== PF3D7_1208300 – Acyl carrier protein, mitochondrial, putative in Plasmodium falciparum ==

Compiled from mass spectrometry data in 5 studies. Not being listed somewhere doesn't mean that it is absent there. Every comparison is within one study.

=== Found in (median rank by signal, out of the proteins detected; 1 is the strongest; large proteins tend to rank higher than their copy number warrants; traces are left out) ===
• cultured cells	#370 of 3800 (2 studies, 170 to 570)
• gametocytes	#600 of 4300 (1 study)
• stage V gametocytes	#500 of 2300 (1 study)
• asexual blood stage (Plasmodium falciparum with Homo sapiens)	#2200 of 5900 (1 study)
• cultured cells (Plasmodium falciparum with Homo sapiens)	#1500 of 2600 (1 study)